== Proteasome inhibitor PI31 subunit (Psmf1), Mus musculus ==

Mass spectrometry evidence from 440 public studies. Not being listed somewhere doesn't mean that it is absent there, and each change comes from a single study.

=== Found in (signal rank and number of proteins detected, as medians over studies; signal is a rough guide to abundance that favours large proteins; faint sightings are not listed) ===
  MII oocytes [rank 350 of 5200 (3 studies, 310 to 680)]
  morula [rank 380 of 4300 (2 studies, 230 to 530)]
  late 1-cell embryo [rank 520 of 5200 (2 studies, 230 to 820)]
  oocytes [rank 340 of 2000 (8 studies, middle half 140 to 500)]
  late 2-cell embryo [rank 570 of 5200 (2 studies, 280 to 860)]
  full-grown oocytes [rank 450 of 3200 (2 studies, 290 to 610)]
  germinal vesicle oocytes [rank 520 of 3800 (2 studies, 460 to 570)]
  4-cell embryo [rank 400 of 2000 (3 studies, 280 to 740)]
  1-cell embryo [rank 400 of 2000 (2 studies, 340 to 460)]
  femur [rank 710 of 6200 (1 study)]
  oocytes and preimplantation embryos [rank 490 of 2600 (1 study)]
  gonadal white adipocytes [rank 860 of 7600 (1 study)]
  2-cell embryo [rank 440 of 1800 (2 studies, 330 to 550)]
  E0771 cells [rank 790 of 6000 (1 study)]
  pelvis [rank 810 of 6100 (1 study)]
  reticulocytes [rank 520 of 2000 (1 study)]
  BMA3.1A7 cells [rank 880 of 5500 (1 study)]
  forearm bone [rank 960 of 6400 (1 study)]
  metaphase II oocytes [rank 560 of 1600 (1 study)]
  8-cell embryo [rank 610 of 1900 (4 studies, 440 to 810)]
  bone marrow [rank 1200 of 6200 (3 studies, 610 to 1700)]
  calvaria [rank 1100 of 4600 (1 study)]
  midbrain [rank 1200 of 5100 (1 study)]
  glomerulus [rank 1400 of 6300 (3 studies, 1100 to 4200)]
  round spermatids [rank 1400 of 6100 (2 studies)]
  small cell lung cancer cells [rank 1400 of 5700 (1 study)]
  muscle stem cells [rank 1500 of 6900 (1 study)]
  peripheral nerve [rank 1000 of 2900 (1 study)]
  ovary [rank 1600 of 6900 (2 studies, 1400 to 1800)]
  induced regulatory T cells [rank 1200 of 3800 (1 study)]
  CGR8 cells [rank 1500 of 6000 (1 study)]
  sciatic nerve [rank 1400 of 5500 (6 studies, 400 to 2100)]
  Hepa 1-6 cells [rank 1500 of 6100 (2 studies, 460 to 2600)]
  pancreatic cancer cells [rank 1700 of 7100 (1 study)]
  mast cells [rank 1600 of 6600 (1 study)]
  cortical cultures [rank 660 of 1100 (1 study)]
  thymus [rank 1900 of 7800 (3 studies, 1600 to 2100)]
  pre-B cells [rank 1200 of 3000 (2 studies, 1100 to 1300)]
  cortex [rank 1800 of 6700 (1 study)]
  AML12 cells [rank 1400 of 4100 (3 studies, 1400 to 2300)]
  J774A.1 cells [rank 1700 of 5900 (1 study)]
  mini-oocytes [rank 1800 of 6000 (1 study)]
  pancreatic epithelial cells [rank 1700 of 5400 (1 study)]
  BV-2 cells [rank 1800 of 6200 (3 studies, 1600 to 1900)]
  C2C12 myotubes [rank 1400 of 3600 (1 study)]
  gonadal adipose tissue [rank 1900 of 6400 (1 study)]
  CD8+ T cells [rank 2000 of 6600 (13 studies, middle half 1800 to 2500)]
  glomeruli [rank 2400 of 9700 (1 study)]
  neural stem cells [rank 1900 of 6200 (2 studies)]
  neuroblastoma tumor [rank 2200 of 8200 (2 studies, 2000 to 2400)]
  embryo [rank 1800 of 5400 (2 studies, 240 to 3400)]
  spleen [rank 2000 of 6300 (12 studies, middle half 1300 to 2200)]
  pancreatic beta cells [rank 1400 of 2700 (2 studies, 480 to 2300)]
  immortalized macrophages [rank 1900 of 4900 (1 study)]
  Neuro-2a cells [rank 2300 of 7200 (2 studies, 1300 to 3200)]
  pluripotent stem cells [rank 2200 of 7000 (1 study)]
  posterior presomitic mesoderm [rank 2300 of 7400 (1 study)]
  immortalized bone marrow-derived macrophages [rank 1800 of 4400 (5 studies, 1200 to 2500)]
  cytotoxic T cells [rank 2200 of 6600 (5 studies, 2000 to 2500)]
  anterior presomitic mesoderm [rank 2400 of 7500 (1 study)]
  mIMCD3 cells [rank 2000 of 5400 (1 study)]
  CD4+ T cells [rank 2300 of 7100 (7 studies, 1400 to 4200)]
  visceral adipose tissue [rank 2200 of 6300 (2 studies, 1900 to 2600)]
  pancreatic islets [rank 2200 of 5900 (5 studies, 1700 to 2900)]
  marginal zone B cells [rank 2000 of 4900 (1 study)]
  splenic marginal zone B cells [rank 2000 of 4900 (1 study)]
  jejunum [rank 2300 of 6700 (2 studies, 2000 to 2600)]
  subcutaneous white adipose tissue [rank 2200 of 6100 (3 studies, 1600 to 3200)]
  splenic red pulp macrophages [rank 2300 of 6400 (1 study)]
  spleen T cells [rank 1600 of 3300 (1 study)]
  spermatocytes [rank 2400 of 7000 (1 study)]
  blastocyst [rank 1900 of 4400 (3 studies, 1700 to 1900)]
  primary myoblasts [rank 2200 of 6000 (1 study)]
  Paneth cells [rank 1900 of 4600 (1 study)]
  aorta [rank 1900 of 4600 (2 studies, 1700 to 2200)]
  Paneth cells (Mus musculus with Salmonella enterica) [rank 2000 of 4600 (1 study)]
  intestinal crypts [rank 1800 of 3800 (2 studies, 1200 to 2300)]
  somites [rank 2500 of 7500 (1 study)]
  bone marrow inflammatory monocytes [rank 2400 of 6700 (1 study)]
  cerebellum [rank 2400 of 6500 (4 studies, 1500 to 3400)]
  hepatoma cells [rank 2700 of 8600 (1 study)]
  large intestine [rank 2500 of 7300 (1 study)]
  nucleus pulposus [rank 1900 of 4300 (1 study)]
  epididymal white adipose tissue [rank 2300 of 6200 (3 studies, 980 to 2400)]
  embryonic cerebral cortex [rank 2300 of 6200 (2 studies, 2100 to 2600)]
  stomach [rank 2600 of 7700 (3 studies, 2600 to 3500)]
  embryonic fibroblasts [rank 2400 of 6400 (17 studies, middle half 1700 to 3700)]
  Hoxb8-derived macrophages [rank 2200 of 5100 (2 studies, 1700 to 2600)]
  MEF cells [rank 2200 of 5100 (1 study)]
  liver [rank 2300 of 5400 (55 studies, middle half 1800 to 2700)]
  intestine [rank 2800 of 7800 (2 studies, 2700 to 2800)]
  spinal cord [rank 2300 of 5400 (2 studies, 1600 to 3000)]
  T-cell blasts [rank 2000 of 4100 (1 study)]
  LM3 cells [rank 2400 of 5800 (1 study)]
  Ba/F3 cells [rank 2300 of 5300 (2 studies, 2200 to 2400)]
  lung adenocarcinoma cells [rank 2400 of 5500 (1 study)]
  subcutaneous adipose tissue [rank 2500 of 6200 (2 studies)]
  peritoneal macrophages [rank 2600 of 6800 (1 study)]
  dorsal root ganglion [rank 3000 of 8800 (2 studies, 2600 to 3300)]
  γδT17 cells [rank 2500 of 6100 (1 study)]
  spinal cord macrophages [rank 2900 of 8400 (1 study)]
  sperm [rank 2000 of 3800 (2 studies, 1600 to 2300)]
  neocortex [rank 2300 of 5100 (1 study)]
  heart [rank 2200 of 4700 (13 studies, middle half 1700 to 2600)]
  Hoxb8 progenitor cells [rank 2300 of 4800 (1 study)]
  brain [rank 2500 of 5800 (27 studies, middle half 2000 to 3100)]
  lung [rank 2600 of 6300 (14 studies, middle half 2200 to 2900)]
  hippocampus [rank 2500 of 5800 (17 studies, middle half 2300 to 3100)]
  GT1-7 cells [rank 2000 of 3700 (1 study)]
  colon (Mus musculus with Citrobacter rodentium) [rank 2300 of 4700 (1 study)]
  hypothalamus [rank 2700 of 6300 (5 studies, 1500 to 4200)]
  natural killer cells [rank 2300 of 4600 (2 studies, 1700 to 2800)]
  spermatogonia [rank 2600 of 5900 (2 studies, 2000 to 3200)]
  right atrium [rank 2500 of 5500 (1 study)]
  calvarial osteoblasts [rank 2400 of 4800 (1 study)]
  primary hepatocytes [rank 2400 of 4900 (2 studies, 2300 to 2500)]
  colon [rank 3000 of 7500 (5 studies, 2100 to 4500)]
  hepatocytes [rank 2200 of 3900 (3 studies, 2100 to 4000)]
  kidney [rank 2800 of 6600 (13 studies, middle half 2300 to 3400)]
  left atrium [rank 2600 of 5500 (1 study)]
  cerebral cortex [rank 2900 of 6500 (10 studies, middle half 2300 to 3400)]
  skeletal muscle [rank 2900 of 6500 (3 studies, 1700 to 3800)]
  NIH-3T3 cells [rank 2700 of 5700 (5 studies, 1400 to 3700)]
  hematopoietic progenitor cells [rank 2900 of 6600 (1 study)]
  pancreas [rank 3100 of 7400 (2 studies, 3000 to 3100)]
  testis [rank 2900 of 6600 (6 studies, 1600 to 3200)]
  gastrocnemius muscle [rank 2300 of 4100 (3 studies, 2200 to 3400)]
  astrocytes [rank 3000 of 6800 (2 studies, 2600 to 3400)]
  RAW264.7 cells (Mus musculus with Streptococcus suis) [rank 1900 of 2800 (1 study)]
  lung tumor [rank 2600 of 5000 (2 studies, 2300 to 2900)]
  right ventricle [rank 2600 of 4900 (3 studies, 1700 to 2600)]
  left ventricle [rank 2600 of 4900 (4 studies, 1500 to 2800)]
  adipose tissue [rank 3000 of 6500 (1 study)]
  activated B cells [rank 3300 of 7800 (2 studies, 2600 to 3900)]
  fibroblasts [rank 2600 of 4800 (1 study)]
  bone marrow pro/pre-B cells [rank 2400 of 4200 (1 study)]
  MH22a cells [rank 2900 of 6300 (1 study)]
  Pfa1 cells [rank 2400 of 4100 (1 study)]
  olfactory bulb [rank 2100 of 3200 (2 studies, 1800 to 2400)]
  bone marrow-derived dendritic cells [rank 2100 of 3200 (1 study)]
  cortical neurons (Mus musculus with West Nile virus) [rank 2600 of 4800 (1 study)]
  bone marrow-derived macrophages [rank 3000 of 6300 (4 studies, 1700 to 3600)]
  pericytes [rank 2700 of 5000 (1 study)]
  T cells [rank 3200 of 6800 (2 studies, 2800 to 3600)]
  prefrontal cortex [rank 3100 of 6400 (1 study)]
  CLU177 cells [rank 2500 of 4100 (1 study)]
  embryonic stem cells [rank 2800 of 5300 (18 studies, middle half 2000 to 3000)]
  retina [rank 2700 of 4600 (8 studies, middle half 2400 to 2800)]
  fetal liver HSPCs [rank 2400 of 3800 (1 study)]
  tendon [rank 2400 of 3600 (1 study)]
  bEnd.3 cells [rank 2900 of 5300 (2 studies, 2600 to 3200)]
  AML cells [rank 3000 of 5600 (1 study)]
  reprogrammed hepatocytes [rank 2500 of 3800 (1 study)]
  small intestine epithelium [rank 2800 of 4900 (1 study)]
  RAW264.7 cells [rank 2900 of 5300 (3 studies, 1700 to 3100)]
  cardiac outflow tract [rank 3200 of 6200 (1 study)]
  forebrain excitatory neurons [rank 2800 of 4700 (1 study)]
  cortical neurons [rank 3000 of 5500 (7 studies, 2000 to 3700)]
  muscle [rank 2400 of 3500 (1 study)]
  retinal progenitor cells [rank 2800 of 4700 (1 study)]
  activated splenocytes [rank 2900 of 5000 (1 study)]
  brown adipose tissue [rank 3200 of 6000 (5 studies, 1900 to 3600)]
  quadriceps muscle [rank 2800 of 4700 (2 studies, 2000 to 3600)]
  macrophages [rank 3000 of 5500 (2 studies, 2600 to 3400)]
  hippocampal neurons [rank 3500 of 7300 (2 studies, 2300 to 4700)]
  spleen B cells [rank 3000 of 5300 (1 study)]
  C2C12 cells [rank 3200 of 6100 (2 studies, 2000 to 4500)]
  frontal cortex [rank 2700 of 4200 (1 study)]
  soleus muscle [rank 2900 of 4900 (2 studies, 2900 to 3000)]
  small intestine [rank 3500 of 6900 (1 study)]
  nucleus accumbens [rank 3100 of 5400 (1 study)]
  bone marrow monocytes [rank 2700 of 4100 (1 study)]
  podocytes [rank 3700 of 7400 (1 study)]
  cultured hippocampal neurons [rank 2900 of 4400 (1 study)]
  microglia [rank 3500 of 6300 (7 studies, 2500 to 3900)]
  B cells [rank 3400 of 6000 (1 study)]
  Th17 cells [rank 3000 of 4600 (2 studies, 2100 to 3900)]
  cancer-associated fibroblasts [rank 3300 of 5500 (1 study)]
  head [rank 3400 of 5800 (1 study)]
  paw skin [rank 3700 of 6900 (2 studies, 3600 to 3800)]
  Th2 cells [rank 3800 of 7200 (2 studies, 3100 to 4400)]
  spinal cord stem cell cultures [rank 3900 of 7700 (1 study)]
  kidney tubules [rank 3600 of 6600 (1 study)]
  corpus callosum [rank 3200 of 5100 (2 studies, 3000 to 3500)]
  liver sinusoidal endothelial cells [rank 3700 of 6500 (1 study)]
  IMG microglial cells [rank 4100 of 7700 (2 studies, 4000 to 4200)]
  gastruloids [rank 3300 of 5000 (1 study)]
  thalamus [rank 4400 of 8800 (1 study)]
  primary neurons [rank 4500 of 9200 (1 study)]
  B16-F10 cells [rank 4100 of 7400 (1 study)]
  striatum [rank 4000 of 6700 (4 studies, 1300 to 5700)]
  intestinal epithelial cells [rank 4100 of 7300 (1 study)]
  B16 cells [rank 3600 of 5600 (1 study)]
  iKras PDAC cells [rank 3500 of 5100 (1 study)]
  blood progenitor cells [rank 4500 of 8300 (1 study)]
  lung fibroblasts [rank 4300 of 7100 (1 study)]
  tenocytes [rank 4100 of 6200 (1 study)]
  MIN6 cells [rank 4800 of 8300 (1 study)]
  lymph node T cells [rank 4400 of 7000 (1 study)]
  colon epithelial cells [rank 4800 of 6800 (3 studies, 2900 to 4800)]

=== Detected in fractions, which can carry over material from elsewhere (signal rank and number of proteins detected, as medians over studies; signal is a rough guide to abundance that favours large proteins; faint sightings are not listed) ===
  mesothelial cells, cytosol [rank 1000 of 4200 (1 study)]
  kidney, nuclear extract [rank 2000 of 7200 (1 study)]
  cerebral cortex, cytosol [rank 2200 of 8200 (1 study)]
  bone marrow, cytoplasm [rank 2000 of 7300 (1 study)]
  lung, nuclear extract [rank 2100 of 7400 (1 study)]
  hippocampus, cytosol [rank 2200 of 7800 (1 study)]

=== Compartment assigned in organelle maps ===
  cytoplasm [liver]

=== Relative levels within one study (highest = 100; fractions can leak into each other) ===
  germinal vesicle oocytes 100, 1-cell embryo 91, metaphase II oocytes 69, 2-cell embryo 62, down to morula 12
  late 1-cell embryo 100, 4-cell embryo 90, late 2-cell embryo 80, MII oocytes 79, down to blastocyst 13
  BV-2 cells 100, microglia 50, cultured microglia 6
  bone marrow 100, spleen 76, liver 54, heart 37, down to small intestine 10
  sciatic nerve 100, dorsal root ganglion 31, dorsal spinal cord 22, paw skin 16
  fractions of neural stem cells: cytosol 100, whole 95, nucleus 21

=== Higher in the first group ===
  primary B cells from mouse lymph nodes | activated vs naive | 3.7-fold (n=3)
  B cells purified from lymph nodes of adult C57BL/6 mice | anti-CD40 (40 h) vs naive | 1.8-fold (n=3)
  B cells purified from lymph nodes of adult C57BL/6 mice | anti-CD40 + IL-4 (40 h) vs naive | 2.5-fold (n=3)
  B cells purified from lymph nodes of adult C57BL/6 mice | anti-IgM (40 h) vs naive | 1.9-fold (n=3)
  B cells purified from lymph nodes of adult C57BL/6 mice | anti-IgM + anti-CD40 (40 h) vs naive | 2.3-fold (n=3); this study has 2 more such comparisons
  mouse embryonic stem cells (E14TG2a) differentiated towards epiblast-like cells | 24 h of epiblast-like cell induction vs untreated | 1.7-fold (n=4)
  mouse embryonic stem cells (E14TG2a) differentiated towards epiblast-like cells | 48 h of epiblast-like cell induction vs untreated | 2.5-fold (n=4)
  mouse embryonic stem cells (E14TG2a) differentiated towards epiblast-like cells | 72 h of epiblast-like cell induction vs untreated | 2.3-fold (n=4)
  epiblast-like cells differentiated for 48 h from mouse J1 embryonic stem cells vs naive mouse J1 embryonic stem cells cultured in 2i/LIF | epiblast-like cells (48 h differentiation) vs naive embryonic stem cells, both wild type | 1.6-fold (n=3)
  mouse embryonic stem cell-derived gastruloids | 48 h vs 0 h | 1.7-fold (n=3)
  mouse embryonic stem cell-derived gastruloids | 72 h vs 0 h | 1.8-fold (n=3)
  mouse embryonic stem cell-derived gastruloids | 96 h vs 0 h | 2.1-fold (n=3)
  mouse embryonic stem cell-derived gastruloids | 120 h vs 0 h | 1.7-fold (n=3)
  inguinal white adipose tissue of adult male C57BL/6J mice | high-fat diet-induced obesity vs chow-fed control | 3.1-fold (n=5)
  mouse kidney medullary (KM) cells | ethanol vs untreated, in Bbs4 knockout cells | quantified only in Bbs4 KO EtOH (n=3)
  cytoplasmic fraction of livers from 3-month-old C57BL/6 mice | hepatocyte-specific Atg7 knockout vs control | 2.7-fold
  cytoplasmic fraction of livers from 3-month-old C57BL/6 mice | hepatocyte Atg7 knockout with p62 S351A vs control | 2.3-fold
  mouse NIH-3T3 fibroblasts | valinomycin with oleic acid vs valinomycin alone | 4.5-fold (n=3)
  oocytes isolated from mouse ovaries | postnatal day 5 vs day 2 | 2-fold (n=6)
  oocytes isolated from mouse ovaries | postnatal day 10 vs day 5 | 1.7-fold (n=6)
  oocytes isolated from mouse ovaries | postnatal day 15 vs day 10 | 2.9-fold (n=6)
  primary hepatocytes isolated from liver of adult male C57BL/6NTac mice and 2D-cultured vs liver of adult male C57BL/6NTac mice | 24 h 2D culture of primary hepatocytes vs whole liver | 1.5-fold (n=8)

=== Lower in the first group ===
  splenic CD23+ B cells from mice, purified and stimulated in vitro | TLR9 ligand added vs none, in wild-type B cells stimulated with anti-IgM and anti-CD40 | 1.4-fold (n=4)
  splenic CD23+ B cells from mice, purified and stimulated in vitro | TLR9 ligand added vs none, in Rock1 knockout B cells stimulated with anti-IgM and anti-CD40 | 1.3-fold (n=4)
  blastocysts from C57BL/6J female x PWK/PhJ male mice, cultured in vitro from 8-cell embryos vs full-grown oocytes of C57BL/6J female mice | blastocyst vs full-grown oocyte | 14-fold (n=2)
  membrane fraction of bone marrow cells from INR leukemic mice co-cultured with bone marrow endothelial cells | Compound 27 Elovl1 inhibitor (7 days) vs vehicle | 1.7-fold (n=3)
  mouse embryonic fibroblasts and early iPSC colonies during reprogramming with Yamanaka factors | CYLD-deficient vs wild-type, day 3 of reprogramming | 3.6-fold (n=3)
  mouse embryonic fibroblasts and early iPSC colonies during reprogramming with Yamanaka factors | CYLD-deficient vs wild-type, day 4 of reprogramming | 3.7-fold (n=3)
  immortalized mouse embryonic fibroblasts | Lonp1 siRNA knockdown (48 h) vs non-targeting siRNA | 1.9-fold (n=3)
  mouse HL-1 cardiomyocyte cells | hypoxia (10% O2) 48 h vs normoxia | 1.9-fold (n=3)
  neutrophils differentiated from mouse Hoxb8 cells for 4 days vs mouse Hoxb8 cell-derived progenitors, before differentiation | day 4 neutrophils vs day 0 progenitors, control cells | 2.2-fold (n=3)
  cytoplasmic fraction of livers from 3-month-old C57BL/6 mice | p62 T352A knock-in vs p62 wild type, both with hepatocyte Atg7 knockout | 1.6-fold
  liver of mice | long-acting glucagon analogue vs vehicle, chow diet | quantified only in chow vehicle (n=4)
  mouse embryonic fibroblast (MEF) cells | osmotic stress (sucrose 450 mosm/L, 24 h) vs control medium, both mock transfected | 1.7-fold (n=5)
  mouse MH22a hepatoma cells | tirapazamine-resistant subline (kept in 5 µM tirapazamine) vs parental line | 1.6-fold (n=3)
  oocyte-like cells (mini-oocytes) induced in culture from mouse embryonic stem cells vs fully grown oocytes collected from ovaries of mice | 4F mini-oocytes (day 21) vs in vivo fully grown oocytes | 4.9-fold (n=3)
  oocyte-like cells (mini-oocytes) induced in culture from mouse embryonic stem cells vs fully grown oocytes collected from ovaries of mice | 8F mini-oocytes (day 21) vs in vivo fully grown oocytes | 5.6-fold (n=3)
  mouse NIH-3T3 fibroblasts | valinomycin vs vehicle | 3.1-fold (n=3)
  spleen of C57BL/6J mice | 4 weeks vs 1 week of age | 1.7-fold (n=10)
  spleen of C57BL/6J mice | 8 weeks vs 4 weeks of age | 1.6-fold (n=10)

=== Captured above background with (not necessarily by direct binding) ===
  pull-downs with avidin beads from mouse liver lysate | RACK2 pull-down vs beads without RACK2 | 9-fold (n=2)
  streptavidin pull-downs from striatum of adult mice with APEX2 expressed in dopaminergic neurons | APEX2 labeling vs APEX2-negative control | quantified only in Str APEX2 (n=4)
  streptavidin pull-downs of APEX2-biotinylated proteins from the striatum of adult mice with Anxa1-Cre-targeted dopamine axons | Anxa1-Cre APEX2 pull-down vs Cre-negative control, Lrrk2 G2019S vehicle | 8-fold (n=3)

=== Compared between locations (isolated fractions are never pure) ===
  Mus musculus | brain capillary fraction vs whole brain lysate | quantified only in whole brain (n=4)
  Mus musculus | isolated brain endothelial cells vs full brain tissue | 3.6-fold lower (n=4)
  FACS-sorted cells from mouse embryonic stem cell-derived gastruloids | BFP-positive vs reporter-negative cells | 1.5-fold lower (n=3)
  FACS-sorted cells from mouse embryonic stem cell-derived gastruloids | RFP-positive vs reporter-negative cells | 1.5-fold lower (n=3)
  Mus musculus nuclear extract | kidney vs liver, ZT4 | 1.7-fold higher (n=3)
  heart tissue of mice | left atrium vs left ventricle | 1.5-fold higher (n=3)
  mouse neural stem cells | nucleus vs whole cell input | 4.5-fold lower (n=4)
  mouse neural stem cells | nucleus vs cytosol | 4.9-fold lower (n=4)
  Mus musculus | epithelial cell-enriched fraction vs whole jejunum tissue | 2-fold lower (n=9)

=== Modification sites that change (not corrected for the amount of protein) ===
  S153 phosphorylation (Q8BHL8): ULK1/ULK2 double knockout mouse embryonic fibroblasts | HBSS starvation (1 h) vs fed DMEM, in ULK1-re-expressing cells | 1.6-fold higher (n=5)
  S189 phosphorylation (Q8BHL8): 3T3-L1 adipocytes differentiated in culture from fibroblasts | BCNU and auranofin (2 h) vs untreated, both without insulin | 2.1-fold higher (n=4)
  S189 phosphorylation (Q8BHL8): 3T3-L1 adipocytes differentiated in culture from fibroblasts | insulin stimulation vs no insulin, both untreated | 2.8-fold higher (n=4)
  S189 phosphorylation (Q8BHL8): mouse 3T3-L1 adipocytes differentiated in culture | insulin (100 nM, 10 min) vs no insulin, in control cells | 7.3-fold higher (n=6)
  S189 phosphorylation (Q8BHL8): mouse 3T3-L1 adipocytes differentiated in culture | insulin (100 nM, 10 min) vs no insulin, in chronic insulin-treated cells | 2.4-fold higher (n=4)
  S189 phosphorylation (Q8BHL8): mouse 3T3-L1 adipocytes differentiated in culture | insulin (100 nM, 10 min) vs no insulin, in dexamethasone-treated cells | 10-fold higher (n=4)
  S189 phosphorylation (Q8BHL8): mouse 3T3-L1 adipocytes differentiated in culture | insulin (100 nM, 10 min) vs no insulin, in TNF-treated cells | 4.6-fold higher (n=4); this study has 5 more such comparisons
  S189 phosphorylation (Q8BHL8): mouse Ba/F3 pro-B cells expressing JAK2 | JAK2 V617F vs wild-type JAK2, both untreated | 1.5-fold higher (n=4)
  S189 phosphorylation (Q8BHL8): mouse Ba/F3 pro-B cells expressing JAK2 | EPO vs untreated, wild-type JAK2 | 1.8-fold higher (n=4)
  S189 phosphorylation (Q8BHL8): mouse Ba/F3 pro-B cells expressing JAK2 | ruxolitinib and EPO vs EPO alone, wild-type JAK2 | 2.2-fold lower (n=4)
  S189 phosphorylation (Q8BHL8): Erk1-knockout, Erk2-null mouse embryonic stem cells expressing analogue-sensitive Erk2 Q103A and inducible cRAF-ErT2 | 4OHT induction of cRAF-ErT2 (2 h) vs non-induced, both with DMSO | 2-fold higher (n=3)
  S189 phosphorylation (Q8BHL8): Erk1-knockout, Erk2-null mouse embryonic stem cells expressing analogue-sensitive Erk2 Q103A and inducible cRAF-ErT2 | 1-NM-PP1 vs DMSO pretreatment, both with 4OHT induction | 1.8-fold lower (n=3)